Proteins co-purifying with tagged ribosomal protein RPL18 from mitochondria-enriched fractions of Arabidopsis thaliana seedlings

A mitochondria-enriched fraction was prepared from seedlings expressing epitope-tagged RPL18, a cytosolic large-subunit ribosomal protein, and ribosomes were immunoprecipitated from it. Wild-type Col-0 seedlings without the tag served as the control. The aim was to capture cytosolic ribosomes that sit on the mitochondrial surface, where some mRNAs for mitochondrial proteins are thought to be translated.

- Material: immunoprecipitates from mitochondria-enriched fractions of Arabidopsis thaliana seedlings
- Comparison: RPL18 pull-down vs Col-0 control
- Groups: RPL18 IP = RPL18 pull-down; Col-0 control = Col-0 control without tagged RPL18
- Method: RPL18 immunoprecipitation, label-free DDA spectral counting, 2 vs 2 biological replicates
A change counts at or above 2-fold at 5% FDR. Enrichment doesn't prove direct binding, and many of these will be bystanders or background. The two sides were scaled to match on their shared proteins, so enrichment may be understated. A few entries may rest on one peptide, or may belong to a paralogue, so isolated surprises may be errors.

Of 744 proteins compared, 133 were enriched.

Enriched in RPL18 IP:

| id | description | fold change | replicates agreeing | q |
| --- | --- | --- | --- | --- |
| RPS16A/RPS16C | Small ribosomal subunit protein uS9z | 85× | 2/2 | 0.04 |
| RACK1A | Small ribosomal subunit protein RACK1z | 69× | 2/2 | 0.04 |
| RPS9B/RPS9C | Small ribosomal subunit protein uS4z | 65× | 2/2 | 0.04 |
| RPL4D | Large ribosomal subunit protein uL4y | 62× | 2/2 | 0.04 |
| RPS19A/RPS19B/RPS19C | Small ribosomal subunit protein eS19z | 53× | 2/2 | 0.04 |
| HSP70-1 | Heat shock 70 kDa protein 1 | 51× | 2/2 | 0.04 |
| RPS5B | Small ribosomal subunit protein uS7y | 47× | 2/2 | 0.008 |
| RPS4A/RPS4B/RPS4D | Small ribosomal subunit protein eS4z | 37× | 2/2 | 0.008 |
| RPL5A/RPL5B | Large ribosomal subunit protein uL18z | 36× | 2/2 | 0.02 |
| RPS3AA/RPS3AB | Small ribosomal subunit protein eS1z | 29× | 2/2 | 0.02 |
| RPS3A/RPS3B/RPS3C | Small ribosomal subunit protein uS3z | 28× | 2/2 | 0.008 |
| AT1G04480.1-AT2G33370.1-AT3G04400.1 | Ribosomal ... | 26× | 2/2 | 0.02 |
| ARP1 | Large ribosomal subunit protein uL3z | 22× | 2/2 | 0.009 |
| RPL4A | Large ribosomal subunit protein uL4z | 20× | 2/2 | 0.01 |
| RPP0B/RPP0C | Large ribosomal subunit protein uL10y | 19× | 2/2 | 0.01 |
| RPL7C | Large ribosomal subunit protein uL30x | 15× | 2/2 | 0.02 |
| AT1G33120.1-AT1G33140.1 | Ribosomal protein L6 f... | 15× | 2/2 | 0.01 |
| RPS6A | Small ribosomal subunit protein eS6z | 15× | 2/2 | 0.05 |
| RPL13B | Large ribosomal subunit protein eL13z | 12× | 2/2 | 0.05 |
| RPL7B | Large ribosomal subunit protein uL30y | 12× | 2/2 | 0.03 |
| DRP1A | Phragmoplastin DRP1A | 8.4× | 2/2 | 0.02 |
| RPS27A/RPS27B | Small ribosomal subunit protein eS27z | 7.5× | 2/2 | 0.03 |
| DRP2A | Dynamin-2A | 7.4× | 2/2 | 0.04 |
| AT1G22780.1-AT1G34030.1-AT4G09800.1 | Ribosomal ... | 7.1× | 2/2 | 0.03 |
| AT3G45030.1-AT5G62300.1 | Ribosomal protein S10p... | 6.1× | 2/2 | 0.03 |

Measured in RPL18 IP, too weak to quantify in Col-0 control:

| gene | protein name | replicates detected |
| --- | --- | --- |
| RPS11A | Small ribosomal subunit protein uS17z | 2/2 |
| RPL6A | Large ribosomal subunit protein eL6z | 2/2 |
| RPL14B | Large ribosomal subunit protein eL14y | 2/2 |
| RPS8A | Small ribosomal subunit protein eS8z | 2/2 |
| AT2G43460.1-AT3G59540.1 | Ribosomal L38e protein... | 2/2 |
| RPL10C | Large ribosomal subunit protein uL16x | 2/2 |
| RPL18AB | Large ribosomal subunit protein eL20y | 2/2 |
| RPS13A | Small ribosomal subunit protein uS15z | 2/2 |
| RPL19A | Large ribosomal subunit protein eL19x | 2/2 |
| AT1G07770.1-AT5G59850.1 | ribosomal protein S15A... | 2/2 |
| RPL13AB | Large ribosomal subunit protein uL13y | 2/2 |
| RPL35AB | Large ribosomal subunit protein eL33z | 2/2 |
| RPL26A | Large ribosomal subunit protein uL24z | 2/2 |
| RPL35A | Large ribosomal subunit protein uL29z | 2/2 |
| RPL6C | Large ribosomal subunit protein eL6x | 2/2 |
| RPS19C | Small ribosomal subunit protein eS19x | 2/2 |
| RPL7AB | Large ribosomal subunit protein eL8y | 2/2 |
| RPL13AA | Large ribosomal subunit protein uL13z | 2/2 |
| RPL15B | Large ribosomal subunit protein eL15y | 2/2 |
| RPL8C | Large ribosomal subunit protein uL2x | 2/2 |
| AT1G57660.1-AT1G57860.1 | Translation protein SH... | 2/2 |
| RPL36B | Large ribosomal subunit protein eL36y | 2/2 |
| RPL37AC | Large ribosomal subunit protein eL43y | 2/2 |
| RPS3AB | Small ribosomal subunit protein eS1y | 2/2 |
| RPS25E | Small ribosomal subunit protein eS25w | 2/2 |
| RPL24B | Large ribosomal subunit protein eL24y | 2/2 |
| RPS7C | Small ribosomal subunit protein eS7x | 2/2 |
| AT3G10090.1-AT5G03850.1 | Nucleic acid-binding, ... | 2/2 |
| RPL30B | Large ribosomal subunit protein eL30y | 2/2 |
| RPS10B | Small ribosomal subunit protein eS10y | 2/2 |
| RPL10AB | Large ribosomal subunit protein uL1y | 2/2 |
| RPS23B | Small ribosomal subunit protein uS12y | 2/2 |
| RPL28C | Large ribosomal subunit protein eL28y | 2/2 |
| RPL32A | Large ribosomal subunit protein eL32z | 2/2 |
| RPS7A | Small ribosomal subunit protein eS7z | 2/2 |
| RPS10C | Small ribosomal subunit protein eS10x | 2/2 |
| RPL27B | Large ribosomal subunit protein eL27y | 2/2 |
| RPS7B | Small ribosomal subunit protein eS7y | 2/2 |
| RPS25B | Small ribosomal subunit protein eS25y | 2/2 |
| RPL18B | Large ribosomal subunit protein eL18y | 2/2 |
| RPS3B | Small ribosomal subunit protein uS3y | 2/2 |
| RPP3B | Large ribosomal subunit protein P3y | 2/2 |
| RPS3C | Small ribosomal subunit protein uS3x | 2/2 |
| VCS | Enhancer of mRNA-decapping protein 4 | 2/2 |
| RPL27AB | Large ribosomal subunit protein uL15y | 2/2 |
| RPL5B | Large ribosomal subunit protein uL18y | 2/2 |
| RPL32B | Large ribosomal subunit protein eL32y | 2/2 |
| RPL34A | Large ribosomal subunit protein eL34z | 2/2 |
| RACK1B | Small ribosomal subunit protein RACK1y | 2/2 |
| RPL27C | Large ribosomal subunit protein eL27x | 2/2 |
| RPL18C | Large ribosomal subunit protein eL18x | 2/2 |
| RPL10A | Large ribosomal subunit protein uL16z | 2/2 |
| RPS28C | Small ribosomal subunit protein eS28x | 2/2 |
| RPL13AD | Large ribosomal subunit protein uL13w | 2/2 |
| RPS12C | Small ribosomal subunit protein eS12y | 2/2 |
| AT3G43980.1-AT3G44010.1-AT4G33865.1 | Ribosomal ... | 2/2 |
| RPS16C | Small ribosomal subunit protein uS9x | 2/2 |
| RPL27AC | Large ribosomal subunit protein uL15x | 2/2 |
| RPL13D | Large ribosomal subunit protein eL13x | 2/2 |
| RPS26B | Small ribosomal subunit protein eS26z | 2/2 |
| AT1G29910.1-AT1G29920.1 | chlorophyll A/B bindin... | 2/2 |
| MS1 | 5-methyltetrahydropteroyltriglutamate--homocysteine methyltransferase 1 | 2/2 |
| AT3G13594.1 |  | 2/2 |
| RPL19B | Large ribosomal subunit protein eL19z | 2/2 |
| RPP2A | Large ribosomal subunit protein P2z | 2/2 |
| RPL35B | Large ribosomal subunit protein uL29y | 2/2 |
| FMT | Clustered mitochondria protein | 2/2 |
| RPL37B/RPL37C | Large ribosomal subunit protein eL37y | 2/2 |
| RPL18AC | Large ribosomal subunit protein eL20x | 2/2 |
| RPS27AB | Ubiquitin-ribosomal protein eS31y fusion protein | 2/2 |
| RPS13B | Small ribosomal subunit protein uS15y | 2/2 |
| RPS11C | Small ribosomal subunit protein uS17x | 2/2 |
| BIP1 | Heat shock 70 kDa protein BIP1 | 2/2 |
| RPL34B | Large ribosomal subunit protein eL34y | 2/2 |
| RACK1C | Small ribosomal subunit protein RACK1x | 2/2 |
| RPL14A | Large ribosomal subunit protein eL14z | 2/2 |
| CHC1 | Clathrin heavy chain 1 | 2/2 |
| RPL30C | Large ribosomal subunit protein eL30x | 2/2 |
| ECT2 | YTH domain-containing protein ECT2 | 2/2 |
| RPL19C | Large ribosomal subunit protein eL19y | 2/2 |
| RPP1B | Large ribosomal subunit protein P1z | 2/2 |
| FBA8 | Fructose-bisphosphate aldolase 8, cytosolic | 2/2 |
| RPL36AA | Large ribosomal subunit protein eL42z/eL42y | 2/2 |
| RPL7D | Large ribosomal subunit protein uL30w | 2/2 |
| RH39 | DEAD-box ATP-dependent RNA helicase 39 | 2/2 |
| RPS24B | Small ribosomal subunit protein eS24y | 2/2 |
| RPL16 | Large ribosomal subunit protein uL16m | 2/2 |
| At3g25150 | Nuclear transport factor 2 (NTF2) ... | 2/2 |
| RPL9D | Large ribosomal subunit protein uL6x | 2/2 |
| At1g02080 | transcription regulators | 2/2 |
| HSP70-3 | Heat shock 70 kDa protein 3 | 2/2 |
| ARP2 | Large ribosomal subunit protein uL3y | 2/2 |
| BCA2 | Beta carbonic anhydrase 2, chloroplastic | 2/2 |
| PAB2 | Polyadenylate-binding protein 2 | 2/2 |
| RPS2D | Small ribosomal subunit protein uS5w | 2/2 |
| TUBB9 | Tubulin beta-9 chain | 2/2 |
| RPS9C | Small ribosomal subunit protein uS4y | 2/2 |
| SAM2 | S-adenosylmethionine synthase 2 | 2/2 |
| At3g50370 | unknown protein | 2/2 |
| ELF5A-2 | Eukaryotic translation initiation factor 5A-2 | 2/2 |
| RPL26B | Large ribosomal subunit protein uL24y | 2/2 |
| RPL17B | Large ribosomal subunit protein uL22y | 2/2 |
| RPL2-N | Large ribosomal subunit protein uL2mz, N-terminal part | 2/2 |
| At2g20060 | Ribosomal protein L4/L1 family | 2/2 |
| ABCE2 | ABC transporter E family member 2 | 2/2 |
| RPT2B/RPT2A | 26S proteasome regulatory subunit 4 homolog B | 2/2 |
| AT5G19820.1 | ARM repeat superfamily protein, Sy... | 2/2 |
| NAA15 | N-terminal acetyltransferase A complex auxiliary subunit NAA15 | 2/2 |

Cytosolic ribosomal proteins from both subunits, including the small-subunit scaffold protein RACK1A, dominate the enriched proteins. The cytosolic chaperone HSP70-1 and the dynamin-related proteins DRP1A and DRP2A are also enriched. Mitochondria-enriched fractions are crude, so some ribosomes may have co-sedimented rather than being bound to mitochondria.